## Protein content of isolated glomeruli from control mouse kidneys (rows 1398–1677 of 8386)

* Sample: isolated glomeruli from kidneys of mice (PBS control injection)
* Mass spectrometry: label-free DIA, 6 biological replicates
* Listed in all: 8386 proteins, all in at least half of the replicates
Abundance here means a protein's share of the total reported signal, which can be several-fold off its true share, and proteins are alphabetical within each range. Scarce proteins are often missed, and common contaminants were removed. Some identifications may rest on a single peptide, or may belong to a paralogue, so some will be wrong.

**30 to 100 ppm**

| Gene | Protein name |
| --- | --- |
| Abca9 | ATP-binding cassette sub-family A member 9 |
| Abcb8 | Mitochondrial potassium channel ATP-binding subunit |
| Abhd11 | sn-1-specific diacylglycerol lipase ABHD11 |
| Acad12 | Acyl-Coenzyme A dehydrogenase family, member 12 |
| Acat2 | Acetyl-CoA acetyltransferase, cytosolic |
| Acd | Adrenocortical dysplasia protein |
| Acsl4 | Long-chain-fatty-acid--CoA ligase 4 |
| Acy3 | N-acyl-aromatic-L-amino acid amidohydrolase (carboxylate-forming) |
| Adam10 | Disintegrin and metalloproteinase domain-containing protein 10 |
| Ak1 | Adenylate kinase isoenzyme 1 |
| Alcam | CD166 antigen |
| Aldh1b1 | Aldehyde dehydrogenase X, mitochondrial |
| Ambp | Protein AMBP |
| Angptl2 | Angiopoietin-related protein 2 |
| Ano6 | Anoctamin-6 |
| Anxa4 | Annexin A4 |
| Apoc1 | Apolipoprotein C-I |
| Apool | MICOS complex subunit Mic27 |
| App | Amyloid-beta precursor protein |
| Arhgap1 | Rho GTPase-activating protein 1 |
| Arl8b | ADP-ribosylation factor-like protein 8B |
| Arsb | Arylsulfatase B |
| Aspa | Aspartoacylase |
| Atad1 | Outer mitochondrial transmembrane helix translocase |
| Atp1b2 | Sodium/potassium-transporting ATPase subunit beta-2 |
| Atp2b4 | Plasma membrane calcium-transporting ATPase 4 |
| Bckdhb | 2-oxoisovalerate dehydrogenase subunit beta, mitochondrial |
| Bclaf1 | Bcl-2-associated transcription factor 1 |
| Btf3 | Transcription factor BTF3 |
| C1qtnf1 | Complement C1q tumor necrosis factor-related protein 1 |
| Ca14 | Carbonic anhydrase 14 |
| Calr4 | Calreticulin |
| Caprin1 | Caprin-1 |
| Ccar1 | Cell division cycle and apoptosis regulator protein 1 |
| Ccdc90b | Coiled-coil domain-containing protein 90B, mitochondrial |
| Cd38 | ADP-ribosyl cyclase/cyclic ADP-ribose hydrolase 1 |
| Cdc42bpb | Serine/threonine-protein kinase MRCK beta |
| Cdh2 | Cadherin-2 |
| Cenpe | Centromere-associated protein E |
| Chp1 | Calcineurin B homologous protein 1 |
| Chpt1 | Cholinephosphotransferase 1 |
| Ckap5 | Cytoskeleton-associated protein 5 |
| Colgalt1 | Procollagen galactosyltransferase 1 |
| Copg1 | Coatomer subunit gamma-1 |
| Coq4 | Ubiquinone biosynthesis protein COQ4 homolog, mitochondrial |
| Coq5 | 2-methoxy-6-polyprenyl-1,4-benzoquinol methylase, mitochondrial |
| Coq7 | NADPH-dependent 3-demethoxyubiquinone 3-hydroxylase, mitochondrial |
| Cp | Ceruloplasmin |
| Cryzl2 | Quinone oxidoreductase-like protein 2 |
| Cse1l | Exportin-2 |
| Csnk1a1 | Casein kinase I isoform alpha |
| Ctsa | Lysosomal protective protein |
| Cxadr | Coxsackievirus and adenovirus receptor homolog |
| Cyp2e1 | Cytochrome P450 2E1 |
| Cyp51a1 | Lanosterol 14-alpha demethylase |
| Daam2 | Disheveled-associated activator of morphogenesis 2 |
| Dctn4 | Dynactin subunit 4 |
| Ddah2 | Putative hydrolase DDAH2 |
| Ddx46 | Probable ATP-dependent RNA helicase DDX46 |
| Ddx6 | Probable ATP-dependent RNA helicase DDX6 |
| Decr2 | Peroxisomal 2,4-dienoyl-CoA reductase [(3E)-enoyl-CoA-producing] |
| Dek | Protein DEK |
| Dhfr | Dihydrofolate reductase |
| Dhodh | Dihydroorotate dehydrogenase (quinone), mitochondrial |
| Dhx15 | ATP-dependent RNA helicase DHX15 |
| Dnaja2 | DnaJ homolog subfamily A member 2 |
| Dnajb11 | DnaJ homolog subfamily B member 11 |
| Dnajc11 | DnaJ homolog subfamily C member 11 |
| Dnajc19 | Mitochondrial import inner membrane translocase subunit TIM14 |
| Dnm3 | Dynamin-3 |
| Dynlrb1 | Dynein light chain roadblock-type 1 |
| Eif2a | Eukaryotic translation initiation factor 2A |
| Eif2s3x | Eukaryotic translation initiation factor 2 subunit 3, X-linked |
| Eif3i | Eukaryotic translation initiation factor 3 subunit I |
| Eif5 | Eukaryotic translation initiation factor 5 |
| Eloc | Elongin-C |
| Emd | Emerin |
| Emilin1 | EMILIN-1 |
| Endod1 | Endonuclease domain-containing 1 protein |
| Eng | Endoglin |
| Ephx1 | Epoxide hydrolase 1 |
| Eps15 | Epidermal growth factor receptor substrate 15 |
| Erc1 | ELKS/Rab6-interacting/CAST family member 1 |
| Ergic1 | Endoplasmic reticulum-Golgi intermediate compartment protein 1 |
| F11r | Junctional adhesion molecule A |
| Fhit | Bis(5'-adenosyl)-triphosphatase |
| Flt1 | Vascular endothelial growth factor receptor 1 |
| Fmnl3 | Formin-like protein 3 |
| Folr1 | Folate receptor alpha |
| Gc | Vitamin D-binding protein |
| Gchfr | GTP cyclohydrolase 1 feedback regulatory protein |
| Gfm1 | Elongation factor G, mitochondrial |
| Gng11 | Guanine nucleotide-binding protein G(I)/G(S)/G(O) subunit gamma-11 |
| Golga4 | Golgin subfamily A member 4 |
| Gsta1 | Glutathione S-transferase A1 |
| Gsta4 | Glutathione S-transferase A4 |
| Gstk1 | Glutathione S-transferase kappa 1 |
| Gstt1 | Glutathione S-transferase theta-1 |
| Gtf2i | General transcription factor II-I |
| Gucy2e | Retinal guanylyl cyclase 1 |
| H6pd | GDH/6PGL endoplasmic bifunctional protein |
| Haao | 3-hydroxyanthranilate 3,4-dioxygenase |
| Hdgfl3 | Hepatoma-derived growth factor-related protein 3 |
| Hdhd2 | Haloacid dehalogenase-like hydrolase domain-containing protein 2 |
| Hebp1 | Heme-binding protein 1 |
| Hip1 | Huntingtin-interacting protein 1 |
| Hnrnpul2 | Heterogeneous nuclear ribonucleoprotein U-like protein 2 |
| Hook3 | Protein Hook homolog 3 |
| Hscb | Iron-sulfur cluster co-chaperone protein HscB |
| Iah1 | Isoamyl acetate-hydrolyzing esterase 1 homolog |
| Iars1 | Isoleucine--tRNA ligase, cytoplasmic |
| Igf1r | Insulin-like growth factor 1 receptor |
| Igf2r | Cation-independent mannose-6-phosphate receptor |
| Ildr2 | Immunoglobulin-like domain-containing receptor 2 |
| Iqgap2 | Ras GTPase-activating-like protein IQGAP2 |
| Irgm1 | Immunity-related GTPase family M protein 1 |
| Isyna1 | Inositol-3-phosphate synthase 1 |
| Itih4 | Inter alpha-trypsin inhibitor, heavy chain 4 |
| Itih5 | Inter-alpha-trypsin inhibitor heavy chain H5 |
| Itm2b | Integral membrane protein 2B |
| Itpa | Inosine triphosphate pyrophosphatase |
| Itprid2 | Protein ITPRID2 |
| Kank1 | KN motif and ankyrin repeat domains 1 |
| Kctd12 | BTB/POZ domain-containing protein KCTD12 |
| Khk | Ketohexokinase |
| Klc4 | Kinesin light chain 4 |
| Klk1 | Kallikrein-1 |
| Ktn1 | Kinectin |
| Kyat3 | Kynurenine--oxoglutarate transaminase 3 |
| Lama2 | Laminin subunit alpha-2 |
| Lamp1 | Lysosome-associated membrane glycoprotein 1 |
| Lars1 | Leucine--tRNA ligase, cytoplasmic |
| Lbr | Delta(14)-sterol reductase LBR |
| Lemd2 | LEM domain-containing protein 2 |
| Lgals3bp | Galectin-3-binding protein |
| Limch1 | LIM and calponin homology domains-containing protein 1 |
| Lman2 | Vesicular integral-membrane protein VIP36 |
| Lsm3 | U6 snRNA-associated Sm-like protein LSm3 |
| Lsm6 | U6 snRNA-associated Sm-like protein LSm6 |
| Lta4h | Leukotriene A-4 hydrolase |
| Magt1 | Dolichyl-diphosphooligosaccharide--protein glycosyltransferase subunit MAGT1 |
| Maoa | Amine oxidase [flavin-containing] A |
| Mapk1ip1l | MAPK-interacting and spindle-stabilizing protein-like |
| Mapre1 | Microtubule-associated protein RP/EB family member 1 |
| Mbl1 | Mannose-binding protein A |
| Mcu | Calcium uniporter protein, mitochondrial |
| Me1 | NADP-dependent malic enzyme |
| Me3 | NADP-dependent malic enzyme, mitochondrial |
| Mertk | Tyrosine-protein kinase Mer |
| Mettl7a1 | Methyltransf_11 domain-containing protein |
| Mix23 | Protein MIX23 |
| Mmaa | Methylmalonic aciduria type A homolog, mitochondrial |
| Mmrn2 | Multimerin-2 |
| Mpo | Myeloperoxidase |
| Mrpl15 | Large ribosomal subunit protein uL15m |
| Mrpl17 | Large ribosomal subunit protein bL17m |
| Mrpl2 | Large ribosomal subunit protein uL2m |
| Mrpl24 | Large ribosomal subunit protein uL24m |
| Mrpl43 | Large ribosomal subunit protein mL43 |
| Mrpl46 | Large ribosomal subunit protein mL46 |
| Mrps25 | Small ribosomal subunit protein mS25 |
| Mrps26 | Small ribosomal subunit protein mS26 |
| Mrps35 | Small ribosomal subunit protein mS35 |
| Mtap | S-methyl-5'-thioadenosine phosphorylase |
| Mtdh | Protein LYRIC |
| Mthfsl | 5-formyltetrahydrofolate cyclo-ligase |
| Mtpn | Myotrophin |
| Mtx1 | Metaxin-1 |
| Myef2 | Myelin expression factor 2 |
| Naalad2 | N-acetylated-alpha-linked acidic dipeptidase 2 |
| Naga | Alpha-N-acetylgalactosaminidase |
| Nampt | Nicotinamide phosphoribosyltransferase |
| Nckap1 | Nck-associated protein 1 |
| Ncln | BOS complex subunit NCLN |
| Ndufa1 | NADH dehydrogenase [ubiquinone] 1 alpha subcomplex subunit 1 |
| Ndufa3 | NADH dehydrogenase [ubiquinone] 1 alpha subcomplex subunit 3 |
| Nectin2 | Nectin-2 |
| Nipsnap2 | Protein NipSnap homolog 2 |
| Nisch | Nischarin |
| Nit1 | Deaminated glutathione amidase |
| Nme1 | Nucleoside diphosphate kinase A |
| Nmnat3 | Nicotinamide/nicotinic acid mononucleotide adenylyltransferase 3 |
| Nol3 | Nucleolar protein 3 |
| Nsf | Vesicle-fusing ATPase |
| Ntn4 | Netrin-4 |
| Nucb2 | Nucleobindin-2 |
| Nup205 | Nucleoporin 205 |
| Nup98 | Nuclear pore complex protein Nup98-Nup96 |
| P10404 | MLV-related proviral Env polyprotein |
| P2rx4 | P2X purinoceptor 4 |
| Pabpc4 | Polyadenylate-binding protein |
| Palld | Palladin |
| Parva | Alpha-parvin |
| Patj | InaD-like protein |
| Pcmt1 | Protein-L-isoaspartate(D-aspartate) O-methyltransferase |
| Pcyt1a | Choline-phosphate cytidylyltransferase A |
| Pdcd10 | Programmed cell death protein 10 |
| Pgls | 6-phosphogluconolactonase |
| Pgp | Glycerol-3-phosphate phosphatase |
| Phyh | Phytanoyl-CoA dioxygenase, peroxisomal |
| Pitrm1 | Presequence protease, mitochondrial |
| Pkp2 | Plakophilin-2 |
| Plekhg1 | Pleckstrin homology domain-containing, family G (with RhoGef domain) member 1 |
| Pm20d1 | N-fatty-acyl-amino acid synthase/hydrolase PM20D1 |
| Ppa1 | Inorganic pyrophosphatase |
| Ppp1cc | Serine/threonine-protein phosphatase PP1-gamma catalytic subunit |
| Ppp1r12c | Protein phosphatase 1 regulatory subunit 12C |
| Prelp | Prolargin |
| Psip1 | PC4 and SFRS1-interacting protein |
| Psma6 | Proteasome subunit alpha type-6 |
| Psmc5 | 26S proteasome regulatory subunit 8 |
| Psmd7 | 26S proteasome non-ATPase regulatory subunit 7 |
| Ptges2 | Prostaglandin E synthase 2 |
| Pttg1ip | Pituitary tumor-transforming gene 1 protein-interacting protein |
| Pxn | Paxillin |
| Pyurf | Protein preY, mitochondrial |
| Qki | KH domain-containing RNA-binding protein QKI |
| Rab2a | Ras-related protein Rab-2A |
| Rab5b | Ras-related protein Rab-5B |
| Rack1 | Small ribosomal subunit protein RACK1 |
| Ranbp2 | E3 SUMO-protein ligase RanBP2 |
| Rarres2 | Retinoic acid receptor responder protein 2 |
| Rars2 | Probable arginine--tRNA ligase, mitochondrial |
| Rbpms | RNA-binding protein with multiple splicing |
| Rhot2 | Mitochondrial Rho GTPase 2 |
| Rmdn1 | Regulator of microtubule dynamics protein 1 |
| Rnps1 | RNA-binding protein with serine-rich domain 1 |
| Rtn4ip1 | NAD(P)H oxidoreductase RTN4IP1, mitochondrial |
| Sart1 | U4/U6.U5 tri-snRNP-associated protein 1 |
| Sbspon | Somatomedin-B and thrombospondin type-1 domain-containing protein |
| Scrib | Protein scribble homolog |
| Sdr39u1 | Epimerase family protein SDR39U1 |
| Sec13 | Protein SEC13 homolog |
| Serbp1 | SERPINE1 mRNA-binding protein 1 |
| Sf3b6 | Splicing factor 3B subunit 6 |
| Shmt1 | Serine hydroxymethyltransferase, cytosolic |
| Shroom3 | Protein Shroom3 |
| Slc23a1 | Solute carrier family 23 member 1 |
| Slc25a15 | Mitochondrial ornithine transporter 1 |
| Slc25a19 | Mitochondrial thiamine pyrophosphate carrier |
| Slc25a24 | Mitochondrial adenyl nucleotide antiporter SLC25A24 |
| Slc3a1 | Amino acid transporter heavy chain SLC3A1 |
| Slc44a1 | Choline transporter-like protein 1 |
| Slc6a20b | Sodium- and chloride-dependent transporter XTRP3B |
| Slirp | SRA stem-loop-interacting RNA-binding protein, mitochondrial |
| Smarce1 | SWI/SNF-related matrix-associated actin-dependent regulator of chromatin subfamily E member 1 |
| Smtn | Smoothelin |
| Snrnp200 | U5 small nuclear ribonucleoprotein 200 kDa helicase |
| Snw1 | SNW domain-containing protein 1 |
| Snx27 | Sorting nexin-27 |
| Sp100 | Nuclear autoantigen Sp-100 |
| Srsf5 | Serine/arginine-rich splicing factor 5 |
| Stx12 | Syntaxin-12 |
| Stxbp2 | Syntaxin-binding protein 2 |
| Sumo2 | Small ubiquitin-related modifier 2 |
| Tcerg1 | Transcription elongation regulator 1 |
| Tecr | Very-long-chain enoyl-CoA reductase |
| Tf | Serotransferrin |
| Tgfb1i1 | Transforming growth factor beta-1-induced transcript 1 protein |
| Tha1 | Beta_elim_lyase domain-containing protein |
| Tle5 | TLE family member 5 |
| Tmed4 | Transmembrane emp24 domain-containing protein 4 |
| Tmed9 | Transmembrane emp24 domain-containing protein 9 |
| Tmem19 | Transmembrane protein 19 |
| Tnks1bp1 | 182 kDa tankyrase-1-binding protein |
| Tns3 | Tensin-3 |
| Tollip | Toll-interacting protein |
| Top2b | DNA topoisomerase 2-beta |
| Tra2b | Transformer-2 protein homolog beta |
| Trim28 | Transcription intermediary factor 1-beta |
| Triobp | TRIO and F-actin-binding protein |
| Ttc3 | E3 ubiquitin-protein ligase TTC3 |
| Txnl1 | Thioredoxin-like protein 1 |
| Uaca | Uveal autoantigen with coiled-coil domains and ankyrin repeats |
| Uba1 | Ubiquitin-like modifier-activating enzyme 1 |
| Ube2n | Ubiquitin-conjugating enzyme E2 N |
| Ugp2 | UTP--glucose-1-phosphate uridylyltransferase |
| Vasp | Vasodilator-stimulated phosphoprotein |
| Vps35 | Vacuolar protein sorting-associated protein 35 |
| Yme1l1 | ATP-dependent zinc metalloprotease YME1L1 |